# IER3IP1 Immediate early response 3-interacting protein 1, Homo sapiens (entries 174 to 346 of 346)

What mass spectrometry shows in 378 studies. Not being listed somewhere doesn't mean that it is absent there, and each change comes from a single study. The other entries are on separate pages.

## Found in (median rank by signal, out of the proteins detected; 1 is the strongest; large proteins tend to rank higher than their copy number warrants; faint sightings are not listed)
* KURAMOCHI cells  #2800 of 5100 (1 study)
* MDA-MB-468 cells  #4100 of 11000 (1 study)
* A549-ACE2 cells (Homo sapiens with Severe acute respiratory syndrome-related coronavirus)  #3000 of 5700 (1 study)
* iPSC-derived cardiac cells  #3300 of 6800 (1 study)
* articular chondrocytes  #3400 of 7200 (1 study)
* induced neurons  #3800 of 8700 (2 studies, 2200 to 5400)
* OCI-AML3 cells  #2600 of 4100 (1 study)
* gastric cancer cell lines  #3500 of 7500 (1 study)
* CD34+ bone marrow cells  #2600 of 4100 (1 study)
* A549-ACE2 cells (Homo sapiens with Severe acute respiratory syndrome coronavirus 2)  #3100 of 5700 (1 study)
* AML blasts  #2900 of 5000 (1 study)
* kidney cortex  #2800 of 4600 (2 studies, 1800 to 3800)
* LM3 cells  #3000 of 5300 (1 study)
* T-REx-293 cells  #3000 of 5200 (1 study)
* heart left ventricle  #3100 of 5500 (1 study)
* lung  #3200 of 5800 (3 studies, 2900 to 5800)
* WM239A cells  #3600 of 7200 (1 study)
* colorectal tumor  #3600 of 7000 (2 studies, 2800 to 4400)
* Mono-Mac-6 cells  #3300 of 6000 (1 study)
* MOLT-4 cells  #3400 of 6100 (1 study)
* A549-ACE2 cells  #3300 of 5700 (1 study)
* A549 cells  #3800 of 7700 (8 studies, middle half 3200 to 4100)
* THP-1 cells (Homo sapiens with Semliki Forest virus)  #3100 of 4900 (1 study)
* MDA-MB-231 cells  #3300 of 5500 (4 studies, 1900 to 3700)
* Panc 10.05 cells  #3300 of 5500 (1 study)
* cortical organoids  #3500 of 6100 (1 study)
* 1321N1 cells  #4700 of 11000 (1 study)
* A673 cells  #3600 of 6300 (1 study)
* liver spheroids  #3500 of 5900 (1 study)
* KM12SM cells  #3700 of 6700 (1 study)
* MCF10A cells  #3900 of 7400 (3 studies, 3100 to 4100)
* A549 cells (Homo sapiens with Influenza A virus)  #3900 of 7300 (2 studies, 3400 to 4500)
* HaCaT cells  #4200 of 8400 (3 studies, 810 to 5100)
* H4 cells  #3300 of 5100 (1 study)
* tumor pericytes  #3500 of 5600 (1 study)
* valve interstitial cells  #4100 of 7600 (1 study)
* ERα-CALUX cells  #3200 of 4700 (1 study)
* Caco-2 cells  #3100 of 4500 (1 study)
* SIG-M5 cells  #3600 of 5800 (1 study)
* 22Rv1 cells  #3600 of 6000 (3 studies, 3100 to 4300)
* Caco-2 cells (Homo sapiens with Severe acute respiratory syndrome coronavirus 2)  #3300 of 4900 (2 studies, 3100 to 3500)
* KG-1 cells  #3700 of 6000 (1 study)
* PL-21 cells  #3600 of 5700 (1 study)
* HPAC cells  #3700 of 6100 (1 study)
* OCI-AML2 cells  #3700 of 6100 (1 study)
* MM6 cells  #3700 of 5900 (1 study)
* hTERT RPE-1 cells  #4200 of 7800 (2 studies, 3800 to 4700)
* UT-7 cells  #3700 of 5900 (1 study)
* A549 cells (Homo sapiens with Human adenovirus C serotype 5)  #3600 of 5600 (1 study)
* intestinal epithelial cell monolayers  #3600 of 5500 (1 study)
* Hs 578T cells  #3700 of 5800 (1 study)
* HCCLM3 cells  #3800 of 5800 (1 study)
* A549 cells (Homo sapiens with Simian adenovirus Y25 with Severe acute respiratory syndrome coronavirus 2)  #4000 of 6400 (1 study)
* ML-2 cells  #3800 of 5800 (1 study)
* MRC-5 cells  #3900 of 5900 (1 study)
* HAP1 cells  #4300 of 7100 (4 studies, 4100 to 4600)
* MRC-5 cells (Homo sapiens with Simian adenovirus Y25 with Severe acute respiratory syndrome coronavirus 2)  #3900 of 5900 (1 study)
* Ewing sarcoma xenograft tumors (Homo sapiens with Mus musculus)  #3800 of 5600 (1 study)
* fibroblasts (Homo sapiens with human cytomegalovirus)  #4200 of 6600 (1 study)
* OE33 cells  #3800 of 5500 (1 study)
* KM12C cells  #4200 of 6800 (1 study)
* ARPE-19 cells  #4700 of 8300 (1 study)
* PLB-985 cells  #4000 of 5900 (1 study)
* ME-1 cells  #3900 of 5800 (1 study)
* OCI-AML5 cells  #4000 of 5900 (1 study)
* SNU-C5 cells  #4700 of 8000 (1 study)
* SNU-C5 cells (Homo sapiens with Escherichia coli)  #5000 of 9100 (1 study)
* KG-1a cells  #4100 of 6000 (1 study)
* SW620 cells  #4400 of 6800 (1 study)
* U251 cells  #4400 of 6600 (2 studies, 3700 to 5100)
* U937 cells  #4700 of 7300 (1 study)
* kidney tubular epithelial cells  #5300 of 9200 (1 study)
* Hep3B2.1-7 cells  #4500 of 6600 (1 study)
* bone marrow mesenchymal stem cells  #4800 of 7100 (1 study)
* Merkel cell carcinoma xenograft tumor (Homo sapiens with Mus musculus)  #5900 of 11000 (1 study)
* HMy2.C1R cells  #5000 of 7700 (1 study)
* osteoblasts  #4900 of 7100 (1 study)
* 1BR3-hTERT cells  #5000 of 7400 (1 study)
* iPSC-derived neural cells  #5600 of 8300 (1 study)
* NALM-6 cells  #5600 of 8100 (1 study)
* D283 Med cells  #6600 of 9600 (1 study)

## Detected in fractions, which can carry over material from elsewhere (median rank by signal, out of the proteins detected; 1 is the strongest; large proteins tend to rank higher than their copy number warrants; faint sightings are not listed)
* IMR-90 cells, soluble fraction  #80 of 7100 (1 study)
* NB-EBC1 cells, plasma membrane  #170 of 5000 (1 study)
* P493-6 cells, membranes  #130 of 2700 (1 study)
* NLF cells, plasma membrane  #180 of 4300 (1 study)
* NBL-S cells, plasma membrane  #220 of 4800 (1 study)
* IMR-5 cells, plasma membrane  #260 of 4500 (1 study)
* SK-N-BE(2)-C cells, plasma membrane  #300 of 4900 (1 study)
* neuroblastoma xenograft, plasma membrane  #340 of 4300 (1 study)
* Kelly cells, plasma membrane  #310 of 3400 (1 study)
* SK-N-AS cells, plasma membrane  #360 of 4400 (1 study)
* NGP cells, plasma membrane  #440 of 5500 (1 study)
* lung, extracellular vesicles  #310 of 1800 (1 study)
* MRC-5 cells, membranes  #410 of 2800 (1 study)
* SH-SY5Y cells, plasma membrane  #530 of 4600 (1 study)
* ARPE-19 cells, early endosomes  #430 of 2600 (1 study)
* myoblasts, membranes  #470 of 3000 (1 study)
* HEK293 cells, mitochondria  #720 of 7000 (2 studies, 700 to 740)
* ARPE-19 cells, late endosomes  #430 of 2400 (1 study)
* U2OS cells, mitochondrial membranes  #570 of 3600 (1 study)
* lung adenocarcinoma cell lines, membranes  #480 of 2200 (1 study)
* ascites, extracellular vesicles  #580 of 2900 (1 study)
* BEAS-2B cells, cytoplasm  #710 of 3800 (1 study)
* HEK293T cells, mitochondria  #710 of 2900 (1 study)
* Caco-2 cells, membranes  #690 of 2600 (1 study)
* engineered vascular tissue, soluble extract  #1200 of 8100 (1 study)
* glioblastoma cells, mitochondria-associated membranes  #1200 of 7500 (1 study)
* rhabdomyosarcoma cells, membranes  #1300 of 4500 (1 study)

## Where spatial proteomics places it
* endoplasmic reticulum-Golgi intermediate compartment  HEK293 cells
* endoplasmic reticulum/sarcoplasmic reticulum  iPSC-CMs

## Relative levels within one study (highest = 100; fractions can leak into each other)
* TALL-104 cells 100, MOLT-17 cells 67, Kasumi-10 cells 66, A3 cells 63, down to TMD5 cells 39
* SK-N-AS cells 100, Jurkat cells 61, HEK293T cells 37, CAL-33 cells 37
* adipocytes 100, white adipose tissue 40, stromal vascular fraction 25
* AsPC-1 cells 100, Panc 10.05 cells 48, HPAC cells 40, PANC-1 cells 21, down to MIA PaCa-2 cells 8
* PLC/PRF/5 cells 100, SNU-182 cells 85, HepG2 cells 74, SNU-387 cells 62, down to PH5CM-LTb1 cells 11
* astrocytes 100, GIN8 cells 53
* OVSAHO cells 100, A2780 cells 73, CaOV3 cells 68, JHOC-5 cells 62, down to KURAMOCHI cells 31
* NOMO-1 cells 100, K562 cells 70, MOLM-16 cells 38
* fractions of MDA-MB-231 cells: motile vesicles 100, large extracellular vesicles 99, blebbisomes 55, small extracellular vesicles 17

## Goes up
* human 1BR3-hTERT immortalized fibroblasts | 6 Gy irradiation (48 h) vs untreated, in PBRM1 knockout cells | 1.5-fold (n=2)
* human A673 Ewing sarcoma cells | 3D culture vs 2D adherent culture, control shGFP cells | 1.4-fold (n=3)
* human ASC/TERT1 adipose-derived mesenchymal stem cells carrying an empty vector | osteogenic induction for 14 days vs growth medium (day 0), mock control cells | 3.1-fold (n=3)
* primary human brain astrocytes cultured from healthy cortical tissue | SARS-CoV-2 infection vs mock | 1.5-fold (n=3)
* primary human brain astrocytes cultured from healthy cortical tissue | HIV-1 and SARS-CoV-2 co-infection vs mock | 1.4-fold (n=3)
* human bone marrow-derived mesenchymal stromal cells expanded in culture | adipogenic differentiation (14 days) vs undifferentiated | 1.6-fold (n=5)
* human BT474 breast cancer cells | 20 µM E2 vs untreated | 2.3-fold (n=4)
* human HAP1 TAP2 knockout cells | IFNγ vs untreated, in TAP2 knockout cells | 1.7-fold (n=3)
* human HEK293 wild-type cells | hypoxia (1% O2, 1 week) vs normoxia (21% O2) | 1.7-fold (n=3)
* human HEK293T cells | chronic heat stress 39 °C for 4 days vs 37 °C, Hsp90β knockout | 2.2-fold (n=3)
* human HEK293T cells | NDUFB10 knockout vs wild type | 1.5-fold (n=3)
* CD34-positive hematopoietic stem cells from mobilized peripheral blood of healthy donors, expanded in vitro | 14 days on 3D PDMS scaffolds vs day 0 | 1.6-fold (n=4)
* human HL-60 acute myeloid leukemia cells | venetoclax-azacitidine resistant subline vs parental | 2-fold (n=4)
* proliferative early-passage human IMR90 lung fibroblasts | Inflachromene (5 days) vs untreated | 1.7-fold (n=3)
* proliferative early-passage human IMR90 lung fibroblasts | hydrogen peroxide (2 h, lysed 24 h later) vs untreated | 1.6-fold (n=3)
* human H9 embryonic stem cell-derived induced neurons at day 20 of differentiation | ATG12 knockout vs wild type | 1.5-fold (n=4)
* human induced pluripotent stem cells differentiated into keratinocytes in culture | day 17 of differentiation vs day 0 | 1.7-fold (n=5)
* human Ff-I01 iPSCs differentiated into hepatocyte-like cells in 2D culture | day 4 of differentiation vs day 0 iPSCs | 1.8-fold (n=2)
* human Ff-I01 iPSCs differentiated into hepatocyte-like cells in 2D culture | day 7 of differentiation vs day 0 iPSCs | 1.5-fold (n=3)
* human Ff-I01 iPSCs differentiated into hepatocyte-like cells in 2D culture | day 9 of differentiation vs day 0 iPSCs | 1.5-fold (n=3)
* human Ff-I01 iPSCs differentiated into hepatocyte-like cells in 2D culture | day 11 of differentiation vs day 0 iPSCs | 1.6-fold (n=3); this study has 3 more such comparisons
* lysosomes isolated by Lyso-IP from human K562 CRISPRi cells (total lysosomal extract) | ATP6V1E1 knockdown vs non-targeting control | 2-fold (n=3)
* human LNCaP cells grown in charcoal-stripped serum medium | 10 nM R1881 vs ethanol vehicle | 1.7-fold (n=3)
* human MCF10A cells | TGF-β1 (10 days) vs untreated | 1.9-fold (n=2)
* pancreatic cells differentiated in vitro from human embryonic stem cell line HUES8 | day 59 duct-like organoids vs day 13 pancreatic progenitors | 2.2-fold (n=3)
* human PC-3 prostate cancer cells | long-term zinc treatment vs untreated | 1.5-fold (n=3)
* in vitro differentiated human SGBS adipocytes | 10 µM TBBPA vs DMSO (8 days) | 2.1-fold (n=4)
* in vitro differentiated human SGBS adipocytes | 10 µM TBBPS vs DMSO (8 days) | 1.7-fold (n=4)
* in vitro differentiated human SGBS adipocytes | 10 µM TCBPA vs DMSO (8 days) | 1.7-fold (n=4)
* human SH-SY5Y neuroblastoma cells | retinoic acid in 10% FBS for 6 days vs undifferentiated | 3-fold (n=3)
* human SH-SY5Y neuroblastoma cells | retinoic acid then retinoic acid plus TPA in 10% FBS for 6 days vs undifferentiated | 2.3-fold (n=3)
* human SW1222 colorectal cancer cells | hypoxia vs normoxia, both at pH 6.4 | 2.3-fold (n=3)
* human SW1222 colorectal cancer cells | acidic pH 6.4 vs pH 7.4, both in hypoxia | 1.8-fold (n=3)

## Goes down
* migrasomes purified from human 786-O renal carcinoma cells | ITM2B knockdown vs control | 2-fold (n=3)
* cultured human cells (FamC set) | Torin vs DMSO | 1.6-fold (n=4)
* hepatic progenitor cells (day 9 of differentiation) derived from human embryonic stem cells | HNF4A DNA-binding domain deletion vs wild type, at day 9 | 1.9-fold (n=4)
* immature hepatocytes (day 16 of differentiation) derived from human embryonic stem cells | HNF4A DNA-binding domain deletion vs wild type, at day 16 | 1.6-fold (n=4)
* human hiPSC-derived Ngn2-induced neurons vs human hiPSCs | Ngn2-induced neurons (18 days) vs hiPSCs | 3.2-fold (n=2)
* human induced pluripotent stem cells 201B7 vs human dermal fibroblasts HDF1388 in culture | iPSC 201B7 vs parental dermal fibroblasts | 1.6-fold (n=3)
* membrane proteins from human lung adenocarcinoma cell lines | CL1-5 cell line vs CL1-0 cell line | 1.5-fold (n=3)
* early-stage non-small cell lung cancer tumours | large cell neuroendocrine carcinoma vs adenocarcinoma | 1.3-fold (n=10)
* human U251 glioblastoma cells under continuous temozolomide treatment | temozolomide for 3 days vs untreated | 1.9-fold (n=5)
* human U251 glioblastoma cells under continuous temozolomide treatment | temozolomide for 6 days vs untreated | 1.7-fold (n=5)
* human U251 glioblastoma cells under continuous temozolomide treatment | temozolomide for 10 days vs untreated | 1.6-fold (n=5)

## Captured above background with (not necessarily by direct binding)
* neutravidin pull-downs of clicked probe-labeled proteins from human epithelial cancer cells | x-alk-IAA probe with UV vs without UV | quantified only in x-alk-IAA UV (n=4)
* streptavidin pull-downs from human cells with doxycycline-induced NRAS Q61R expression after 14 days of senescence induction | 673A-Ald probe pull-down vs DMSO no-probe control | quantified only in 673A-Ald probe (n=4)

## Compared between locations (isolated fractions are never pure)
* Homo sapiens | primary adipocytes vs stromal vascular fraction | 3.6-fold higher (n=7)
* Homo sapiens CD4+ T cells | membrane/organelle fraction vs cytosol, resting cells | 4-fold higher (n=3)
* Homo sapiens | HLE cells vs PH5CH hepatocytes | 1.5-fold higher (n=3)
* Homo sapiens | KURAMOCHI vs OVSAHO cells | 3.2-fold lower (n=6)
* Homo sapiens | KURAMOCHI vs NIHOVCAR3 cells | 1.7-fold lower (n=6)
* Homo sapiens | KURAMOCHI vs CAOV3 cells | 2.2-fold lower (n=6)
* extracellular vesicles from human MDA-MB-231 breast cancer cells | MoVes vs small EVs | 6-fold higher (n=3)
* Homo sapiens | whole adipose tissue vs stromal vascular fraction | 1.7-fold higher (n=7)